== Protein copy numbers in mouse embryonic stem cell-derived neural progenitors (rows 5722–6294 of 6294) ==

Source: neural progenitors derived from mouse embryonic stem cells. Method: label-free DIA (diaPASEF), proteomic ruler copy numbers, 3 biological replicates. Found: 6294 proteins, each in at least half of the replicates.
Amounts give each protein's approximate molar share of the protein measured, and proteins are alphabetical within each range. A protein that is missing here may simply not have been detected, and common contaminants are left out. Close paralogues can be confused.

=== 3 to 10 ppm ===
Abl1 (Tyrosine-protein kinase ABL1); Adgrl2 (Adhesion G protein-coupled receptor L2); Adnp2 (Activity-dependent neuroprotector homeobox protein 2); Aff4 (AF4/FMR2 family member 4); Ahnak (AHNAK nucleoprotein (desmoyokin)); Amot (Angiomotin); Ap4b1 (AP-4 complex subunit beta-1); Arfgef2 (Brefeldin A-inhibited guanine nucleotide-exchange protein 2); Arhgap12 (Rho GTPase-activating protein 12); Arhgef10 (Rho guanine nucleotide exchange factor 10); Arhgef12 (Rho guanine nucleotide exchange factor 12); Arhgef40 (Rho guanine nucleotide exchange factor 40); Armc9 (LisH domain-containing protein ARMC9); Arnt2 (Aryl hydrocarbon receptor nuclear translocator 2); Asap1 (Arf-GAP with SH3 domain, ANK repeat and PH domain-containing protein 1); Ascc3 (Activating signal cointegrator 1 complex subunit 3); Atl1 (Atlastin-1); Atn1 (Atrophin-1).
Atp11c (Phospholipid-transporting ATPase 11C); Atp7a (Copper-transporting ATPase 1); Bard1 (BRCA1-associated RING domain protein 1); Baz2b (Bromodomain adjacent to zinc finger domain protein 2B); Bbx (HMG box transcription factor BBX); Bclaf3 (BCLAF1 and THRAP3 family member 3); Bicra (BRD4-interacting chromatin-remodeling complex-associated protein); Bptf (Bromodomain PHD finger transcription factor); Braf (Serine/threonine-protein kinase B-raf); Brca1 (Breast cancer type 1 susceptibility protein homolog); Cachd1 (VWFA and cache domain-containing protein 1); Cast (Calpastatin); Ccdc88a (Girdin); Ccnl1 (Cyclin-L1); Cdk12 (Cyclin-dependent kinase 12); Cdt1 (DNA replication factor Cdt1); Celsr2 (Cadherin EGF LAG seven-pass G-type receptor 2); Cit (Citron Rho-interacting kinase).
Clk2 (Dual specificity protein kinase CLK2); Clspn (Claspin); Cobl (Protein cordon-bleu); Col4a2 (Collagen alpha-2(IV) chain); Cpt1c (Palmitoyl thioesterase CPT1C); Crocc (Rootletin); Daglb (Diacylglycerol lipase-beta); Ddr1 (Epithelial discoidin domain-containing receptor 1); Dgcr6 (Protein DGCR6); Dtna (Dystrobrevin alpha); Dtx2 (Probable E3 ubiquitin-protein ligase DTX2); Edrf1 (Erythroid differentiation-related factor 1); Ehbp1 (EH domain-binding protein 1); Epb41l1 (Band 4.1-like protein 1); Epc2 (Enhancer of polycomb homolog 2); Ercc4 (DNA repair endonuclease XPF); Esrra (Steroid hormone receptor ERR1); Fam117b (Protein FAM117B).
Fbxl16 (F-box/LRR-repeat protein 16); Fbxo38 (F-box only protein 38); Fbxo6 (F-box only protein 6); Fem1c (Protein fem-1 homolog C); Fgd4 (FYVE, RhoGEF and PH domain-containing protein 4); Fig4 (Polyphosphoinositide phosphatase); Flcn (Folliculin); Fndc3b (Fibronectin type III domain-containing protein 3B); Foxn3 (Forkhead box protein N3); Fyco1 (FYVE and coiled-coil domain-containing protein 1); Galnt16 (Polypeptide N-acetylgalactosaminyltransferase 16); Gja1 (Gap junction alpha-1 protein); Golgb1 (Golgi autoantigen, golgin subfamily b, macrogolgin 1); Gpam (Glycerol-3-phosphate acyltransferase 1, mitochondrial); Gpatch8 (G patch domain-containing protein 8); Gpcpd1 (Glycerophosphocholine phosphodiesterase GPCPD1); Gprasp1 (G-protein coupled receptor-associated sorting protein 1); Gpsm2 (G-protein-signaling modulator 2).
Gtpbp3 (5-taurinomethyluridine-[tRNA] synthase subunit GTPB3, mitochondrial); Heatr5b (HEAT repeat-containing protein 5B); Helz (Probable helicase with zinc finger domain); Hook2 (Protein Hook homolog 2); Htt (Huntingtin); Ibtk (Inhibitor of Bruton tyrosine kinase); Ift88 (Intraflagellar transport protein 88 homolog); Igf1r (Insulin-like growth factor 1 receptor); Igsf3 (Immunoglobulin superfamily member 3); Inpp5b (Type II inositol 1,4,5-trisphosphate 5-phosphatase); Insr/Igf1r (Insulin receptor); Ints6l (Integrator complex subunit 6-like); Irs1 (Insulin receptor substrate 1); Itfg2 (KICSTOR complex protein ITFG2); Jarid2 (Protein Jumonji); Kat14 (Cysteine-rich protein 2-binding protein); Kbtbd2 (Kelch repeat and BTB domain-containing protein 2); Kcmf1 (E3 ubiquitin-protein ligase KCMF1).
Kif13a (Kinesin-like protein KIF13A); Kifap3 (Kinesin-associated protein 3); Kmt2a (Histone-lysine N-methyltransferase 2A); Krit1 (Krev interaction trapped protein 1); Ksr1 (Kinase suppressor of Ras 1); Lamb1 (Laminin subunit beta-1); Lemd3 (Inner nuclear membrane protein Man1); Lin54 (Protein lin-54 homolog); Lrig1 (Leucine-rich repeats and immunoglobulin-like domains protein 1); Lrrc8a (Volume-regulated anion channel subunit LRRC8A); Ly75 (Lymphocyte antigen 75); Lztr1 (Leucine-zipper-like transcriptional regulator 1); Macf1 (Microtubule-actin cross-linking factor 1, isoforms 1/2/3/4); Man2a2 (Alpha-mannosidase 2x); Map4k3 (Mitogen-activated protein kinase kinase kinase kinase 3); Mef2a/Mef2d/Mef2c (Myocyte-specific enhancer factor 2A); Mfn2 (Mitofusin-2); Mgrn1 (E3 ubiquitin-protein ligase MGRN1).
Mid1 (E3 ubiquitin-protein ligase Midline-1); Mideas (Mitotic deacetylase-associated SANT domain protein); Miga1 (Mitoguardin 1); Mms22l (Protein MMS22-like); Mocs1 (Molybdenum cofactor biosynthesis protein 1); Mon2 (Protein MON2 homolog); Mov10 (Putative helicase MOV-10); Mrc2 (C-type mannose receptor 2); Myo1e (Unconventional myosin-Ie); N4bp2 (NEDD4-binding protein 2); Nbas (Neuroblastoma-amplified sequence); Ncor1 (Nuclear receptor corepressor 1); Nfkb2 (Nuclear factor NF-kappa-B p100 subunit); Nfx1 (Transcriptional repressor NF-X1); Nktr (NK-tumor recognition protein); Notch1 (Neurogenic locus notch homolog protein 1); Nrp2 (Neuropilin-2); Nsd1 (Histone-lysine N-methyltransferase, H3 lysine-36 specific).
Nynrin (Protein NYNRIN); Odf2 (Outer dense fiber protein 2); Osbpl6 (Oxysterol-binding protein-related protein 6); Osbpl8 (Oxysterol-binding protein-related protein 8); Palm3 (Paralemmin-3); Pan2 (PAN2-PAN3 deadenylation complex catalytic subunit Pan2); Pcdhb14 (Protocadherin beta-14); Pdp1 ([Pyruvate dehydrogenase [acetyl-transferring]]-phosphatase 1, mitochondrial); Pdpr (Pyruvate dehydrogenase phosphatase regulatory subunit, mitochondrial); Pdzd8 (PDZ domain-containing protein 8); Pex1 (Peroxisomal ATPase PEX1); Pfkp (ATP-dependent 6-phosphofructokinase, platelet type); Pias1 (E3 SUMO-protein ligase PIAS1); Pla2g6 (85/88 kDa calcium-independent phospholipase A2); Plcl2 (Inactive phospholipase C-like protein 2); Plekha2 (Pleckstrin homology domain-containing family A member 2); Plekho2 (Pleckstrin homology domain-containing family O member 2); Poc5 (Centrosomal protein POC5).
Polr3a (DNA-directed RNA polymerase subunit); Pomgnt1 (Protein O-linked-mannose beta-1,2-N-acetylglucosaminyltransferase 1); Ppp1r12c (Protein phosphatase 1 regulatory subunit 12C); Prkd1 (Serine/threonine-protein kinase D1); Ptgfrn (Prostaglandin F2 receptor negative regulator); Rab40c (Ras-related protein Rab-40C); Rai1 (Retinoic acid-induced protein 1); Ranbp17 (Ran-binding protein 17); Rassf7 (Ras association domain-containing protein 7); Rb1 (Retinoblastoma-associated protein); Rb1cc1 (RB1-inducible coiled-coil protein 1); Rc3h1 (Roquin-1); Rere (Arginine-glutamic acid dipeptide repeats protein); Rfx7 (DNA-binding protein RFX7); Rint1 (RAD50-interacting protein 1); Ripk1 (Receptor-interacting serine/threonine-protein kinase 1); Ripor1 (Rho family-interacting cell polarization regulator 1); Rnf31 (E3 ubiquitin-protein ligase RNF31).
Rsbn1l (Round spermatid basic protein 1-like); Sall3 (Sal-like protein 3); Sec14l1 (SEC14-like protein 1); Sec16a (Protein transport protein Sec16A); Senp2 (Sentrin-specific protease 2); Setd2 (Histone-lysine N-methyltransferase SETD2); Sh3rf1 (E3 ubiquitin-protein ligase SH3RF1); Shprh (E3 ubiquitin-protein ligase SHPRH); Six4 (Homeobox protein SIX4); Slc25a25 (Mitochondrial adenyl nucleotide antiporter SLC25A25); Slc30a5 (Proton-coupled zinc antiporter SLC30A5); Smg5 (Nonsense-mediated mRNA decay factor SMG5); Smurf2 (E3 ubiquitin-protein ligase SMURF2); Snx33 (Sorting nexin-33); Snx8 (Sorting nexin-8); Sp1 (Transcription factor Sp1); Spidr (DNA repair-scaffolding protein); Spindoc (Spindlin interactor and repressor of chromatin-binding protein).
Srcap (Snf2-related CREBBP activator protein); Stk10 (Serine/threonine-protein kinase 10); Stx2 (Syntaxin-2); Sugp2 (SURP and G-patch domain-containing protein 2); Syne2 (Nesprin-2); Taok2 (Serine/threonine-protein kinase TAO2); Tmem181a (Transmembrane protein 181A); Tmem245 (Transmembrane protein 245); Tmem63b (Mechanosensitive cation channel TMEM63B); Tmf1 (TATA element modulatory factor); Tnrc6b (Trinucleotide repeat-containing gene 6B protein); Top3a (DNA topoisomerase 3-alpha); Trub2 (Pseudouridylate synthase TRUB2, mitochondrial); Tsc1 (Hamartin); Ttc21b (Tetratricopeptide repeat protein 21B); Ttc28 (Tetratricopeptide repeat protein 28); Ube3b (Ubiquitin-protein ligase E3B); Ubr4 (E3 ubiquitin-protein ligase UBR4).
Uckl1 (Uridine-cytidine kinase-like 1); Ulk1 (Serine/threonine-protein kinase ULK1); Usp24 (Ubiquitin carboxyl-terminal hydrolase 24); Usp45 (Ubiquitin carboxyl-terminal hydrolase 45); Utp14b (U3 small nucleolar RNA-associated protein 14 homolog B); Vldlr (Very low-density lipoprotein receptor); Vps41 (Vacuolar protein sorting-associated protein 41 homolog); Wasf3 (Actin-binding protein WASF3); Wdr47 (WD repeat-containing protein 47); Wdr90 (WD repeat-containing protein 90); Zc3h7a (Zinc finger CCCH type-containing 7 A); Zik1 (Zinc finger protein interacting with ribonucleoprotein K); Znf146 (Zinc finger protein OZF); Znf280d (Zinc finger protein 280D); Znf423 (Zinc finger protein 423); Znf518b (Zinc finger protein 518B); Znf521 (Zinc finger protein 521); Znf592 (Zinc finger protein 592).
Zranb3 (DNA annealing helicase and endonuclease ZRANB3).

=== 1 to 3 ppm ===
2900026A02Rik (RIKEN cDNA 2900026A02 gene); Abcc1 (Multidrug resistance-associated protein 1); Abcd1 (ATP-binding cassette sub-family D member 1); Adgra3 (Adhesion G protein-coupled receptor A3); Aff3 (AF4/FMR2 family member 3); Agl (4-alpha-glucanotransferase); Agrn (Agrin); Ahdc1 (Transcription factor Gibbin); Ahi1 (Jouberin); Akap13 (A-kinase anchor protein 13); Akap9 (A-kinase anchor protein 9); Amph (Amphiphysin); Ank2 (Ankyrin-2); Ankrd11 (Ankyrin repeat domain-containing protein 11).
Ankrd50 (Ankyrin repeat domain 50); Ankrd52 (Serine/threonine-protein phosphatase 6 regulatory ankyrin repeat subunit C); Ano6 (Anoctamin-6); Ap4e1 (AP-4 complex subunit epsilon-1); Ap5z1 (AP-5 complex subunit zeta-1); Arap1 (Arf-GAP with Rho-GAP domain, ANK repeat and PH domain-containing protein 1); Arhgap21 (Rho GTPase-activating protein 21); Arhgap32 (Rho GTPase-activating protein 32); Arhgap42 (Rho GTPase-activating protein 42); Arhgef10l (Rho guanine nucleotide exchange factor 10-like protein); Arhgef17 (Rho guanine nucleotide exchange factor 17); Arid4a (AT-rich interactive domain-containing protein 4A); Atg2b (Autophagy-related protein 2 homolog B); Atm (Serine-protein kinase ATM).
Atp8a1 (Phospholipid-transporting ATPase IA); Auts2 (Autism susceptibility gene 2 protein homolog); B4galnt4 (N-acetyl-beta-glucosaminyl-glycoprotein 4-beta-N-acetylgalactosaminyltransferase 1); Bbs7 (BBSome complex member BBS7); Bcor (BCL-6 corepressor); Bmp1 (Bone morphogenetic protein 1); Bod1l (Biorientation of chromosomes in cell division protein 1-like 1); Bora (Protein aurora borealis); Brwd1 (Bromodomain and WD repeat-containing protein 1); Brwd3 (Bromodomain and WD repeat-containing protein 3); Btbd9 (BTB/POZ domain-containing protein 9); Cabin1 (Calcineurin-binding protein 1); Carmil1 (F-actin-uncapping protein LRRC16A); Casp8ap2 (CASP8-associated protein 2).
Cc2d1a (Coiled-coil and C2 domain-containing protein 1A); Ccdc88c (Protein Daple); Ccp110 (Centriolar coiled-coil protein of 110 kDa); Cdan1 (Codanin-1); Cdk5rap2 (CDK5 regulatory subunit-associated protein 2); Celsr1 (Cadherin EGF LAG seven-pass G-type receptor 1); Cenpe (Centromere-associated protein E); Cenpf (Centromere protein F); Cenpt (Centromere protein T); Cep135 (Centrosomal protein of 135 kDa); Cep162 (Centrosomal protein of 162 kDa); Cep170b (Centrosomal protein of 170 kDa protein B); Cep192 (Centrosomal protein 192); Cep85 (Centrosomal protein of 85 kDa).
Cic (Protein capicua homolog); Clcn5 (H(+)/Cl(-) exchange transporter 5); Clmn (Calmin); Cog8 (Conserved oligomeric Golgi complex subunit 8); Crebbp (Histone lysine acetyltransferase CREBBP); Cux1 (Homeobox protein cut-like 1); Dab2ip (Disabled homolog 2-interacting protein); Dapk1 (Death-associated protein kinase 1); Dcaf11 (DDB1- and CUL4-associated factor 11); Dennd4c (DENN domain-containing protein 4C); Dgkz (Diacylglycerol kinase zeta); Dhx34 (Probable ATP-dependent RNA helicase DHX34); Dhx57 (Putative ATP-dependent RNA helicase DHX57); Diaph2 (Protein diaphanous homolog 2).
Dip2c (Dip2c protein); Dmd (Dystrophin); Dmxl1 (DmX-like protein 1); Dock4 (Dedicator of cytokinesis protein 4); Dock9 (Dedicator of cytokinesis protein 9); Dot1l (Histone-lysine N-methyltransferase, H3 lysine-79 specific); Dsp (Desmoplakin); Dst (Dystonin); Dync2h1 (Cytoplasmic dynein 2 heavy chain 1); Efr3b (Protein EFR3 homolog B); Eif2ak4 (eIF-2-alpha kinase GCN2); Ep400 (E1A-binding protein p400); Epb41l4a (Band 4.1-like protein 4A); Epg5 (Ectopic P granules protein 5 homolog).
Ercc5 (DNA excision repair protein ERCC-5); Ercc6 (DNA excision repair protein ERCC-6); Espl1 (Separin); Extl3 (Exostosin-like 3); Fam120b (Constitutive coactivator of peroxisome proliferator-activated receptor gamma); Fam193a (Protein FAM193A); Fancd2 (Fanconi anemia group D2 protein homolog); Fbh1 (F-box DNA helicase 1); Fbxo10 (F-box only protein 10); Fcho2 (F-BAR domain only protein 2); Fer (Tyrosine-protein kinase Fer); Fhip1b (FHF complex subunit HOOK-interacting protein 1B); Fmn2 (Formin-2); Fn1 (Fibronectin).
Foxred2 (FAD-dependent oxidoreductase domain-containing protein 2); Frmd4a (FERM domain-containing protein 4A); Frmd5 (FERM domain-containing protein 5); Fryl (FRY-like transcription coactivator); Gba2 (Non-lysosomal glucosylceramidase); Gcc2 (GRIP and coiled-coil domain-containing protein 2); Gen1 (Flap endonuclease GEN homolog 1); Gfpt2 (Glutamine--fructose-6-phosphate aminotransferase [isomerizing] 2); Ghdc (GH3 domain-containing protein); Golga1 (Golgin subfamily A member 1); Golga4 (Golgin subfamily A member 4); Gon4l (GON-4-like protein); Gprin1 (G protein-regulated inducer of neurite outgrowth 1); Greb1l (GREB1-like protein).
Gstcd (Glutathione S-transferase C-terminal domain-containing protein); Gzf1 (GDNF-inducible zinc finger protein 1); Hace1 (E3 ubiquitin-protein ligase HACE1); Heatr5a (HEAT repeat-containing protein 5A); Herc2 (E3 ubiquitin-protein ligase HERC2); Hps6 (BLOC-2 complex member HPS6); Ice1 (Little elongation complex subunit 1); Ift172 (Intraflagellar transport protein 172 homolog); Ino80 (Chromatin-remodeling ATPase INO80); Iqgap3 (IQ motif-containing GTPase-activating protein 3); Itga9 (Integrin alpha-9); Itsn2 (Intersectin-2); Jmjd1c (Probable JmjC domain-containing histone demethylation protein 2C); Jmy (Junction-mediating and -regulatory protein).
Jup (Junction plakoglobin); Kat6a (Histone acetyltransferase KAT6A); Kbtbd8 (Kelch repeat and BTB domain-containing protein 8); Kdm6a (Lysine-specific demethylase 6A); Kdm6b (Lysine-specific demethylase 6B); Kdm8 (Bifunctional peptidase and arginyl-hydroxylase JMJD5); Kiaa1549 (UPF0606 protein KIAA1549); Kidins220 (Kinase D-interacting substrate 220); Kif18b (Kinesin-like protein KIF18B); Kif21b (Kinesin-like protein KIF21B); Kit (Mast/stem cell growth factor receptor Kit); Klhl20 (Kelch-like protein 20); Kmt2b (Histone-lysine N-methyltransferase 2B); Lama1 (Laminin subunit alpha-1).
Lcor (Ligand-dependent corepressor); Lgr4 (Leucine-rich repeat-containing G-protein coupled receptor 4); Lrba (Lipopolysaccharide-responsive and beige-like anchor protein); Lrch4 (Leucine-rich repeat and calponin homology domain-containing protein 4); Lrp2 (Low-density lipoprotein receptor-related protein 2); Lrp4 (Low-density lipoprotein receptor-related protein 4); Lrp6 (Low-density lipoprotein receptor-related protein 6); Lrrc14 (Leucine-rich repeat-containing protein 14); Magi1 (Membrane-associated guanylate kinase, WW and PDZ domain-containing protein 1); Magi3 (Membrane-associated guanylate kinase, WW and PDZ domain-containing protein 3); Map7d2 (MAP7 domain-containing protein 2); Marf1 (Meiosis regulator and mRNA stability factor 1); Mast4 (Microtubule-associated serine/threonine-protein kinase 4); Med12 (Mediator of RNA polymerase II transcription subunit 12).
Med13 (Mediator of RNA polymerase II transcription subunit 13); Mgat5 (Alpha-1,6-mannosylglycoprotein 6-beta-N-acetylglucosaminyltransferase A); Mical3 ([F-actin]-monooxygenase MICAL3); Mier3 (Mesoderm induction early response protein 3); Mrtfa (Myocardin-related transcription factor A); Mtbp (Mdm2-binding protein); Mtcl1 (Microtubule cross-linking factor 1); Mtmr14 (Phosphatidylinositol-3,5-bisphosphate 3-phosphatase MTMR14); Mycbp2 (E3 ubiquitin-protein ligase MYCBP2); Myo19 (Unconventional myosin-XIX); Myo1d (Unconventional myosin-Id); N4bp2l2 (NEDD4-binding protein 2-like 2); Nav1 (Neuron navigator 1); Nbea/Lrba (Neurobeachin).
Ncoa6 (Nuclear receptor coactivator 6); Ndor1 (NADPH-dependent diflavin oxidoreductase 1); Nefl (Neurofilament light polypeptide); Neil3 (Endonuclease 8-like 3); Neo1 (Neogenin); Nf1 (Neurofibromin); Nfatc3 (Nuclear factor of activated T-cells, cytoplasmic 3); Notch2 (Neurogenic locus notch homolog protein 2); Npat (Protein NPAT); Nphp3 (Nephrocystin-3); Nrde2 (Nuclear exosome regulator NRDE2); Osbpl3 (Oxysterol-binding protein-related protein 3); Pard3b (Partitioning defective 3 homolog B); Pcnt (Pericentrin).
Pde4dip (Myomegalin); Phf20 (PHD finger protein 20); Phka2 (Phosphorylase b kinase regulatory subunit alpha, liver isoform); Phlpp2 (PH domain leucine-rich repeat-containing protein phosphatase 2); Pibf1 (Progesterone immunomodulatory-binding factor 1); Pik3c2a (Phosphatidylinositol 4-phosphate 3-kinase C2 domain-containing subunit alpha); Pik3c2b (Phosphatidylinositol-4-phosphate 3-kinase); Pik3ca (Phosphatidylinositol 4,5-bisphosphate 3-kinase catalytic subunit alpha isoform); Pik3r1 (Phosphatidylinositol 3-kinase regulatory subunit alpha); Pikfyve (1-phosphatidylinositol 3-phosphate 5-kinase); Pja2 (E3 ubiquitin-protein ligase Praja-2); Plcb1 (1-phosphatidylinositol 4,5-bisphosphate phosphodiesterase beta-1); Plch1 (1-phosphatidylinositol 4,5-bisphosphate phosphodiesterase eta-1); Plec (Plectin).
Polg (DNA polymerase subunit gamma-1); Polrmt (DNA-directed RNA polymerase, mitochondrial); Ppp1r9a (Protein phosphatase 1, regulatory subunit 9A); Ppp2r3a (3222402P14Rik protein); Prdm10 (PR domain zinc finger protein 10); Prdm15 (PR domain zinc finger protein 15); Prdm2 (PR domain-containing 2, with ZNF domain); Prex1 (Phosphatidylinositol 3,4,5-trisphosphate-dependent Rac exchanger 1 protein); Prkdc (DNA-dependent protein kinase catalytic subunit); Prr12 (Proline-rich protein 12); Prr14l (Proline-rich 14-like); Ptpn14 (Tyrosine-protein phosphatase non-receptor type 14); Ptprg (Receptor-type tyrosine-protein phosphatase gamma); Ptprk (Receptor-type tyrosine-protein phosphatase kappa).
Ptprs (Receptor-type tyrosine-protein phosphatase S); Ralgapa1 (Ral GTPase-activating protein subunit alpha-1); Ralgapb (Ral GTPase-activating protein subunit beta); Ranbp6 (Ran-binding protein 6); Rapgef2 (Rap guanine nucleotide exchange factor 2); Rapgef6 (Rap guanine nucleotide exchange factor (GEF) 6); Recql4 (ATP-dependent DNA helicase Q4); Recql5 (ATP-dependent DNA helicase Q5); Retreg2 (Reticulophagy regulator 2); Rgl2 (Ral guanine nucleotide dissociation stimulator-like 2); Rictor (Rapamycin-insensitive companion of mTOR); Rmi1 (RecQ-mediated genome instability protein 1); Rnf213 (E3 ubiquitin-protein ligase RNF213); Rnf216 (E3 ubiquitin-protein ligase RNF216).
Robo2 (Roundabout homolog 2); Rpgr (X-linked retinitis pigmentosa GTPase regulator); Rpgrip1l (Protein fantom); Rps6ka5 (Ribosomal protein S6 kinase alpha-5); Rps6kc1 (Ribosomal protein S6 kinase delta-1); Rreb1 (Ras-responsive element-binding protein 1); Rufy2 (RUN and FYVE domain-containing protein 2); Sanbr (SANT and BTB domain regulator of class switch recombination); Sash1 (SAM and SH3 domain-containing protein 1); Scap (Sterol regulatory element-binding protein cleavage-activating protein); Scaper (S phase cyclin A-associated protein in the ER); Scyl3 (Protein-associating with the carboxyl-terminal domain of ezrin); Sdk2 (Protein sidekick-2); Serac1 (Protein SERAC1).
Setx (Probable helicase senataxin); Shcbp1 (SHC SH2 domain-binding protein 1); Sidt2 (SID1 transmembrane family member 2); Sipa1l1 (Signal-induced proliferation-associated 1-like protein 1); Sipa1l2 (Signal-induced proliferation-associated 1-like protein 2); Skt (Sickle tail protein); Slc27a1 (Long-chain fatty acid transport protein 1); Slc38a10 (Solute carrier family 38 member 10); Smg1 (Serine/threonine-protein kinase SMG1); Sorbs1 (Sorbin and SH3 domain-containing protein 1); Sorbs2 (Sorbin and SH3 domain-containing protein 2); Spen (Msx2-interacting protein); Spg11 (Spatacsin); Ssh2 (Protein phosphatase Slingshot homolog 2).
Stambp (STAM-binding protein); Stat3 (Signal transducer and activator of transcription 3); Syn1 (Synapsin-1); Syne1 (Nesprin-1); Synj1 (Synaptojanin-1); Taf1 (Transcription initiation factor TFIID subunit 1); Taf2 (Transcription initiation factor TFIID subunit 2); Tasor2 (Protein TASOR 2); Tbc1d1 (TBC1 domain family member 1); Tbc1d4 (TBC1 domain family member 4); Tcf20 (Transcription factor 20); Tdrd7 (Tudor domain-containing protein 7); Tecpr1 (Tectonin beta-propeller repeat-containing protein 1); Tecpr2 (Tectonin beta-propeller repeat-containing 2).
Tenm3 (Teneurin-3); Tenm4 (Teneurin-4); Tiam1 (Rho guanine nucleotide exchange factor TIAM1); Ticrr (Treslin); Tmppe (Transmembrane protein with metallophosphoesterase domain); Tnrc6a (Trinucleotide repeat-containing gene 6A protein); Tnrc6c (Trinucleotide repeat-containing gene 6C protein); Tonsl (Tonsoku-like protein); Trappc9 (Trafficking protein particle complex subunit 9); Trio (Triple functional domain protein); Triobp (TRIO and F-actin-binding protein); Trip11 (Thyroid hormone receptor interactor 11); Tro (Tro protein); Trpc2 (Short transient receptor potential channel 2).
Tsc2 (Tuberin); Ttll4 (Tubulin monoglutamylase TTLL4); Ttyh3 (Protein tweety homolog 3); Tubgcp5 (Gamma-tubulin complex component 5); Tubgcp6 (Gamma-tubulin complex component 6); Uaca (Uveal autoantigen with coiled-coil domains and ankyrin repeats); Ubr1 (E3 ubiquitin-protein ligase UBR1); Uhrf1bp1 (UHRF1 (ICBP90)-binding protein 1); Usp40 (Ubiquitin carboxyl-terminal hydrolase 40); Vezt (Vezatin); Vps13c (Intermembrane lipid transfer protein VPS13C); Vps54 (Vacuolar protein sorting-associated protein 54); Vwa8 (von Willebrand factor A domain-containing protein 8); Wdfy3 (WD repeat and FYVE domain-containing protein 3).
Wdr19 (WD repeat-containing protein 19); Wdr59 (GATOR2 complex protein WDR59); Wdr62 (WD repeat-containing protein 62); Wdr81 (WD repeat-containing protein 81); Wdsub1 (WD repeat, SAM and U-box domain-containing protein 1); Wnk2 (Serine/threonine-protein kinase WNK2); Wnk3 (Serine/threonine-protein kinase WNK3); Wrn (Bifunctional 3'-5' exonuclease/ATP-dependent helicase WRN); Zbtb2 (Zinc finger and BTB domain-containing 2); Zdbf2 (DBF4-type zinc finger-containing protein 2 homolog); Zdhhc17 (Palmitoyltransferase ZDHHC17); Zfc3h1 (Zinc finger, C3H1-type-containing); Zfhx3 (Zinc finger homeobox protein 3); Zfp189 (Zinc finger protein 189).
Zfp26 (Zinc finger protein 26); Zfp292 (Zinc finger protein 292); Zfp646 (Zinc finger protein 646); Zfyve1 (Zinc finger FYVE domain-containing protein 1); Zfyve16 (Zinc finger FYVE domain-containing protein 16); Zfyve9 (Zinc finger FYVE domain-containing protein); Zgrf1 (5'-3' DNA helicase ZGRF1); Zmym3 (Zinc finger MYM-type protein 3); Znf106 (Zinc finger protein 106); Znf131 (Zinc finger protein 131); Znf318 (Zinc finger protein 318); Zswim8 (Zinc finger SWIM domain-containing protein 8).

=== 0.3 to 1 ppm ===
Akap11 (A kinase (PRKA) anchor protein 11); Alms1 (Centrosome-associated protein ALMS1); Apc (Adenomatous polyposis coli protein); Aspm (Abnormal spindle-like microcephaly-associated protein homolog); Cep250 (Centrosome-associated protein CEP250); Cep350 (Centrosome-associated protein 350); Chd6 (Chromodomain-helicase-DNA-binding protein 6); Crybg3 (Beta/gamma crystallin domain-containing protein 3); Dmxl2 (DmX-like protein 2); Fat1 (FAT atypical cadherin 1); Fat3 (Protocadherin Fat 3); Frem2 (FRAS1-related extracellular matrix protein 2); Hectd4 (HECT domain E3 ubiquitin protein ligase 4); Herc1 (HECT and RLD domain-containing E3 ubiquitin protein ligase family member 1); Hspg2 (Basement membrane-specific heparan sulfate proteoglycan core protein); Itpr1 (Inositol 1,4,5-trisphosphate-gated calcium channel ITPR1); Kmt2d (Histone-lysine N-methyltransferase 2D); Map3k1 (Mitogen-activated protein kinase kinase kinase 1); Mink1 (Misshapen-like kinase 1); Myo9a (Unconventional myosin-IXa).
Notch3 (Neurogenic locus notch homolog protein 3); Pdzrn3 (E3 ubiquitin-protein ligase PDZRN3); Pign (GPI ethanolamine phosphate transferase 1); Ptch1 (Protein patched homolog 1); Ptprd (Receptor-type tyrosine-protein phosphatase delta); Rims2 (Regulating synaptic membrane exocytosis protein 2); Sacs (Sacsin); Slc9a6 (Sodium/hydrogen exchanger 6); Stox2 (Storkhead-box protein 2); Szt2 (KICSTOR complex protein SZT2); Trpc4 (Short transient receptor potential channel 4); Vcan (Versican core protein); Vps13a (Intermembrane lipid transfer protein VPS13A); Zfyve26 (Zinc finger FYVE domain-containing protein 26); Zzef1 (Zinc finger ZZ-type and EF-hand domain-containing protein 1).

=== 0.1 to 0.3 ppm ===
Adgrv1 (Adhesion G-protein coupled receptor V1).